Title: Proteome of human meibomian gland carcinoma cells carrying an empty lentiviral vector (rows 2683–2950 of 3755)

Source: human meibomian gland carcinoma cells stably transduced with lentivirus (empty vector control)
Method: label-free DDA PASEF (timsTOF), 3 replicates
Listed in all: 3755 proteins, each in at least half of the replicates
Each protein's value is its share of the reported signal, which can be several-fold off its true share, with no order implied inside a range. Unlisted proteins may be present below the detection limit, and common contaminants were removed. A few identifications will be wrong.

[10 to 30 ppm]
gene	accession	description
AAMP	Q13685	Angio-associated migratory cell protein
AAR2	Q9Y312	Protein AAR2 homolog
AARSD1	Q9BTE6	Alanyl-tRNA editing protein Aarsd1
ABCD1	P33897	ATP-binding cassette sub-family D member 1
ABLIM3	O94929	Actin-binding LIM protein 3
ACTR1B	P42025	Beta-centractin
ACY1	Q03154	Aminoacylase-1
ADNP	Q9H2P0	Activity-dependent neuroprotector homeobox protein
AIFM2	Q9BRQ8	Ferroptosis suppressor protein 1
AKAP8L	Q9ULX6	A-kinase anchor protein 8-like
AKAP9	Q99996	A-kinase anchor protein 9
ALDH4A1	P30038	Delta-1-pyrroline-5-carboxylate dehydrogenase, mitochondrial
AMPH	P49418	Amphiphysin
ANK2	Q01484	Ankyrin-2
ANO6	Q4KMQ2	Anoctamin-6
APLP2	Q06481	Amyloid beta precursor like protein 2
APOOL	Q6UXV4	MICOS complex subunit MIC27
ARF5	P84085	ADP-ribosylation factor 5
ARFIP2	P53365	Arfaptin-2
ARHGAP12	Q8IWW6	Rho GTPase-activating protein 12
ARK2N	Q96B23	Protein ARK2N
ATL1	Q8WXF7	Atlastin-1
ATP1B1	P05026	Sodium/potassium-transporting ATPase subunit beta-1
AXL	P30530	Tyrosine-protein kinase receptor UFO
B3GNT9	Q6UX72	UDP-GlcNAc:betaGal beta-1,3-N-acetylglucosaminyltransferase 9
BAIAP2	Q9UQB8	BAR/IMD domain-containing adapter protein 2
BDH2	Q9BUT1	Dehydrogenase/reductase SDR family member 6
BICD2	Q8TD16	Protein bicaudal D homolog 2
C11orf54	Q9H0W9	Ester hydrolase C11orf54
CALHM5	Q8N5C1	Calcium homeostasis modulator protein 5
CAMK1	Q14012	Calcium/calmodulin-dependent protein kinase type 1
CAMSAP1	Q5T5Y3	Calmodulin-regulated spectrin-associated protein 1
CANT1	Q8WVQ1	Soluble calcium-activated nucleotidase 1
CAPN7	Q9Y6W3	Calpain-7
CCDC25	Q86WR0	Coiled-coil domain-containing protein 25
CD248	Q9HCU0	Endosialin
CD2BP2	O95400	CD2 antigen cytoplasmic tail-binding protein 2
CD9	P21926	CD9 antigen
CDK11B	P21127	Cyclin-dependent kinase 11B
CFAP20	Q9Y6A4	Cilia- and flagella-associated protein 20
CHD2	O14647	Chromodomain-helicase-DNA-binding protein 2
CHMP6	Q96FZ7	Charged multivesicular body protein 6
CIAO2B	Q9Y3D0	Cytosolic iron-sulfur assembly component 2B
CLIC6	Q96NY7	Chloride intracellular channel protein 6
CLIP2	Q9UDT6	CAP-Gly domain-containing linker protein 2
CNOT9	Q92600	CCR4-NOT transcription complex subunit 9
COG4	Q9H9E3	Conserved oligomeric Golgi complex subunit 4
COG7	P83436	Conserved oligomeric Golgi complex subunit 7
COPS7B	Q9H9Q2	COP9 signalosome complex subunit 7b
CPM	P14384	Carboxypeptidase M
CPOX	P36551	Oxygen-dependent coproporphyrinogen-III oxidase, mitochondrial
CPT2	P23786	Carnitine O-palmitoyltransferase 2, mitochondrial
CRYZL1	O95825	Quinone oxidoreductase-like protein 1
CSNK1A1	P48729	Casein kinase I isoform alpha
CST3	P01034	Cystatin-C
CSTF1	Q05048	Cleavage stimulation factor subunit 1
DBR1	Q9UK59	Lariat debranching enzyme
DDX24	Q9GZR7	ATP-dependent RNA helicase DDX24
DENND10P1	Q6NSW5	Putative DENN domain-containing protein 10 B
DENND4C	Q5VZ89	DENN domain-containing protein 4C
DERL1	Q9BUN8	Derlin-1
DHX30	Q7L2E3	ATP-dependent RNA helicase DHX30
DHX57	Q6P158	Putative ATP-dependent RNA helicase DHX57
DMXL1	Q9Y485	DmX-like protein 1
DNAJA3	Q96EY1	DnaJ homolog subfamily A member 3, mitochondrial
DNAJB12	Q9NXW2	DnaJ homolog subfamily B member 12
DNAJC1	Q96KC8	DnaJ homolog subfamily C member 1
DOCK10	Q96BY6	Dedicator of cytokinesis protein 10
DPY19L1	Q2PZI1	Protein C-mannosyl-transferase DPY19L1
EEFSEC	P57772	Selenocysteine-specific elongation factor
ELMO2	Q96JJ3	Engulfment and cell motility protein 2
ELP3	Q9H9T3	Elongator complex protein 3
ENOPH1	Q9UHY7	Enolase-phosphatase E1
EPM2AIP1	Q7L775	EPM2A-interacting protein 1
ERG28	Q9UKR5	Ergosterol biosynthetic protein 28 homolog
ERGIC3	Q9Y282	Endoplasmic reticulum-Golgi intermediate compartment protein 3
FAM91A1	Q658Y4	Protein FAM91A1
FAS	P25445	Tumor necrosis factor receptor superfamily member 6
FBXL18	Q96ME1	F-box/LRR-repeat protein 18
FGF2	P09038	Fibroblast growth factor 2
FILIP1L	Q4L180	Filamin A-interacting protein 1-like
FMR1	Q06787	Fragile X messenger ribonucleoprotein 1
FNBP1	Q96RU3	Formin-binding protein 1
FUT8	Q9BYC5	Alpha-(1,6)-fucosyltransferase
GALNT5	Q7Z7M9	Polypeptide N-acetylgalactosaminyltransferase 5
GALNT7	Q86SF2	N-acetylgalactosaminyltransferase 7
GCC1	Q96CN9	GRIP and coiled-coil domain-containing protein 1
GOLPH3	Q9H4A6	Golgi phosphoprotein 3
GOSR2	O14653	Golgi SNAP receptor complex member 2
GPR107	Q5VW38	Protein GPR107
GRIPAP1	Q4V328	GRIP1-associated protein 1
GSK3B	P49841	Glycogen synthase kinase-3 beta
GUK1	Q16774	Guanylate kinase
GYPC	P04921	Glycophorin-C
HDGFL3	Q9Y3E1	Hepatoma-derived growth factor-related protein 3
HEATR1	Q9H583	HEAT repeat-containing protein 1
HMGCL	P35914	Hydroxymethylglutaryl-CoA lyase, mitochondrial
HMGN1	P05114	Non-histone chromosomal protein HMG-14
HRAS	P01112	GTPase HRas
IGF2BP1	Q9NZI8	Insulin-like growth factor 2 mRNA-binding protein 1
IKBKG	Q9Y6K9	NF-kappa-B essential modulator
IL6ST	P40189	Interleukin-6 receptor subunit beta
IPO8	O15397	Importin-8
ISLR	O14498	Immunoglobulin superfamily containing leucine-rich repeat protein
ISOC2	Q96AB3	Isochorismatase domain-containing protein 2
ITGA3	P26006	Integrin alpha-3
ITSN1	Q15811	Intersectin-1
JAK1	P23458	Tyrosine-protein kinase JAK1
LANCL2	Q9NS86	LanC-like protein 2
LARP4B	Q92615	La-related protein 4B
LARP6	Q9BRS8	La-related protein 6
LGMN	Q99538	Legumain
LIG3	P49916	DNA ligase 3
LIMS3	P0CW19	LIM and senescent cell antigen-like-containing domain protein 3
LMOD1	P29536	Leiomodin-1
LPCAT1	Q8NF37	Lysophosphatidylcholine acyltransferase 1
LRRC8A	Q8IWT6	Volume-regulated anion channel subunit LRRC8A
LSM6	P62312	U6 snRNA-associated Sm-like protein LSm6
LSM8	O95777	U6 snRNA-associated Sm-like protein LSm8
MAD2L1	Q13257	Mitotic spindle assembly checkpoint protein MAD2A
MAGED1	Q9Y5V3	Melanoma-associated antigen D1
MAK16	Q9BXY0	Protein MAK16 homolog
MAN1B1	Q9UKM7	Endoplasmic reticulum mannosyl-oligosaccharide 1,2-alpha-mannosidase
MAN2B1	O00754	Lysosomal alpha-mannosidase
MAN2B2	Q9Y2E5	Epididymis-specific alpha-mannosidase
MAPKAPK3	Q16644	MAP kinase-activated protein kinase 3
MCU	Q8NE86	Calcium uniporter protein, mitochondrial
MECP2	P51608	Methyl-CpG-binding protein 2
MICU2	Q8IYU8	Calcium uptake protein 2, mitochondrial
MINPP1	Q9UNW1	Multiple inositol polyphosphate phosphatase 1
MLST8	Q9BVC4	Target of rapamycin complex subunit LST8
MPST	P25325	3-mercaptopyruvate sulfurtransferase
MRPL48	Q96GC5	Large ribosomal subunit protein mL48
MRPS18B	Q9Y676	Small ribosomal subunit protein mS40
MRPS35	P82673	Small ribosomal subunit protein mS35
MTHFD2	P13995	Bifunctional methylenetetrahydrofolate dehydrogenase/cyclohydrolase, mitochondrial
MVB12A	Q96EY5	Multivesicular body subunit 12A
MVD	P53602	Diphosphomevalonate decarboxylase
NAA25	Q14CX7	N-alpha-acetyltransferase 25, NatB auxiliary subunit
NADSYN1	Q6IA69	Glutamine-dependent NAD(+) synthetase
NAT10	Q9H0A0	RNA cytidine acetyltransferase
NDUFA12	Q9UI09	NADH dehydrogenase [ubiquinone] 1 alpha subcomplex subunit 12
NDUFA13	Q9P0J0	NADH dehydrogenase [ubiquinone] 1 alpha subcomplex subunit 13
NECTIN2	Q92692	Nectin-2
NEU1	Q99519	Sialidase-1
NFKB2	Q00653	Nuclear factor NF-kappa-B p100 subunit
NHERF1	O14745	Na(+)/H(+) exchange regulatory cofactor NHE-RF1
NHERF2	Q15599	Na(+)/H(+) exchange regulatory cofactor NHE-RF2
NME3	Q13232	Nucleoside diphosphate kinase 3
NMI	Q13287	N-myc-interactor
NOL9	Q5SY16	Polynucleotide 5'-hydroxyl-kinase NOL9
NR3C1	P04150	Glucocorticoid receptor
NSRP1	Q9H0G5	Nuclear speckle splicing regulatory protein 1
NUDT3	O95989	Diphosphoinositol polyphosphate phosphohydrolase 1
NUP160	Q12769	Nuclear pore complex protein Nup160
NUP88	Q99567	Nuclear pore complex protein Nup88
NXN	Q6DKJ4	Nucleoredoxin
OGFR	Q9NZT2	Opioid growth factor receptor
ORC2	Q13416	Origin recognition complex subunit 2
OXR1	Q8N573	Oxidation resistance protein 1
PAXX	Q9BUH6	Protein PAXX
PCBP3	P57721	Poly(rC)-binding protein 3
PDCD6	O75340	Programmed cell death protein 6
PDS5A	Q29RF7	Sister chromatid cohesion protein PDS5 homolog A
PES1	O00541	Pescadillo homolog
PEX14	O75381	Peroxisomal membrane protein PEX14
PFDN1	O60925	Prefoldin subunit 1
PIGT	Q969N2	GPI-anchor transamidase component PIGT
PIH1D1	Q9NWS0	PIH1 domain-containing protein 1
PITHD1	Q9GZP4	PITH domain-containing protein 1
PLAUR	Q03405	Urokinase plasminogen activator surface receptor
POLDIP3	Q9BY77	Polymerase delta-interacting protein 3
POLR2A	P24928	DNA-directed RNA polymerase II subunit RPB1
POLR2J	P52435	DNA-directed RNA polymerase II subunit RPB11-a
PPCS	Q9HAB8	Phosphopantothenate--cysteine ligase
PPM1A	P35813	Protein phosphatase 1A
PPP1R8	Q12972	Nuclear inhibitor of protein phosphatase 1
PPT1	P50897	Palmitoyl-protein thioesterase 1
PPWD1	Q96BP3	Peptidylprolyl isomerase domain and WD repeat-containing protein 1
PRKCI	P41743	Protein kinase C iota type
PSEN1	P49768	Presenilin-1
PSIP1	O75475	PC4 and SFRS1-interacting protein
PSMB10	P40306	Proteasome subunit beta type-10
PSMB2	P49721	Proteasome subunit beta type-2
PUS1	Q9Y606	Pseudouridylate synthase 1 homolog
RAB22A	Q9UL26	Ras-related protein Rab-22A
RAB9A	P51151	Ras-related protein Rab-9A
RABEPK	Q7Z6M1	Rab9 effector protein with kelch motifs
RABGGTA	Q92696	Geranylgeranyl transferase type-2 subunit alpha
RAC2	P15153	Ras-related C3 botulinum toxin substrate 2
RANBP3	Q9H6Z4	Ran-binding protein 3
RBFOX2	O43251	RNA binding protein fox-1 homolog 2
RECK	O95980	Reversion-inducing cysteine-rich protein with Kazal motifs
RETSAT	Q6NUM9	All-trans-retinol 13,14-reductase
RGN	Q15493	Regucalcin
RIMOC1	A6NDU8	RAB7A-interacting MON1-CCZ1 complex subunit 1
RIOK3	O14730	Serine/threonine-protein kinase RIO3
RMDN3	Q96TC7	Regulator of microtubule dynamics protein 3
RNF14	Q9UBS8	E3 ubiquitin-protein ligase RNF14
RNF31	Q96EP0	E3 ubiquitin-protein ligase RNF31
RPA2	P15927	Replication protein A 32 kDa subunit
RPF2	Q9H7B2	Ribosome production factor 2 homolog
RPL22L1	Q6P5R6	Ribosomal protein eL22-like
RRP8	O43159	Ribosomal RNA-processing protein 8
RRP9	O43818	U3 small nucleolar RNA-interacting protein 2
RUFY2	Q8WXA3	RUN and FYVE domain-containing protein 2
SAMD4A	Q9UPU9	Protein Smaug homolog 1
SCAF11	Q99590	Protein SCAF11
SEC14L2	O76054	SEC14-like protein 2
SEPTIN10	Q9P0V9	Septin-10
SEPTIN8	Q92599	Septin-8
SLAIN2	Q9P270	SLAIN motif-containing protein 2
SLC25A22	Q9H936	Mitochondrial glutamate carrier 1
SLC2A3	P11169	Solute carrier family 2, facilitated glucose transporter member 3
SLC30A1	Q9Y6M5	Proton-coupled zinc antiporter SLC30A1
SLC38A10	Q9HBR0	Solute carrier family 38 member 10
SLC44A2	Q8IWA5	Choline transporter-like protein 2
SLC9A1	P19634	Sodium/hydrogen exchanger 1
SMARCA1	P28370	SWI/SNF-related matrix-associated actin-dependent regulator of chromatin subfamily A member 1
SMG1	Q96Q15	Serine/threonine-protein kinase SMG1
SNAPIN	O95295	SNARE-associated protein Snapin
SNCG	O76070	Gamma-synuclein
SPATS2	Q86XZ4	Spermatogenesis-associated serine-rich protein 2
SPCS1	Q9Y6A9	Signal peptidase complex subunit 1
SPCS3	P61009	Signal peptidase complex subunit 3
SPECC1L	Q69YQ0	Cytospin-A
SPG21	Q9NZD8	Maspardin
SRPK2	P78362	SRSF protein kinase 2
SRRM1	Q8IYB3	Serine/arginine repetitive matrix protein 1
SRSF4	Q08170	Serine/arginine-rich splicing factor 4
STRIP1	Q5VSL9	Striatin-interacting protein 1
SUMO1	P63165	Small ubiquitin-related modifier 1
SUMO3	P55854	Small ubiquitin-related modifier 3
TACO1	Q9BSH4	Translational activator of cytochrome c oxidase 1
TANC1	Q9C0D5	Protein TANC1
TBCC	Q15814	Tubulin-specific chaperone C
TEX264	Q9Y6I9	Testis-expressed protein 264
THADA	Q6YHU6	tRNA (32-2'-O)-methyltransferase regulator THADA
THOC2	Q8NI27	THO complex subunit 2
THOC7	Q6I9Y2	THO complex subunit 7
TMEM33	P57088	Transmembrane protein 33
TMX1	Q9H3N1	Thioredoxin-related transmembrane protein 1
TOLLIP	Q9H0E2	Toll-interacting protein
TRAFD1	O14545	TRAF-type zinc finger domain-containing protein 1
TRAPPC8	Q9Y2L5	Trafficking protein particle complex subunit 8
TRIM3	O75382	Tripartite motif-containing protein 3
TSFM	P43897	Elongation factor Ts, mitochondrial
TUBA1A	Q71U36	Tubulin alpha-1A chain
U2SURP	O15042	U2 snRNP-associated SURP motif-containing protein
UBE4A	Q14139	Ubiquitin conjugation factor E4 A
UBL5	Q9BZL1	Ubiquitin-like protein 5
UQCRB	P14927	Cytochrome b-c1 complex subunit 7
URI1	O94763	Unconventional prefoldin RPB5 interactor 1
USP39	Q53GS9	Ubiquitin carboxyl-terminal hydrolase 39
USP8	P40818	Ubiquitin carboxyl-terminal hydrolase 8
UTP4	Q969X6	U3 small nucleolar RNA-associated protein 4 homolog
VAMP2	P63027	Vesicle-associated membrane protein 2
VIPAS39	Q9H9C1	Spermatogenesis-defective protein 39 homolog
VPS11	Q9H270	Vacuolar protein sorting-associated protein 11 homolog
VPS4B	O75351	Vacuolar protein sorting-associated protein 4B
WDR36	Q8NI36	WD repeat-containing protein 36
WDR70	Q9NW82	WD repeat-containing protein 70
WNT5B	Q9H1J7	Protein Wnt-5b
XPO4	Q9C0E2	Exportin-4
XPO5	Q9HAV4	Exportin-5
XRN1	Q8IZH2	5'-3' exoribonuclease 1
ZFYVE16	Q7Z3T8	Zinc finger FYVE domain-containing protein 16
ZNF638	Q14966	Zinc finger protein 638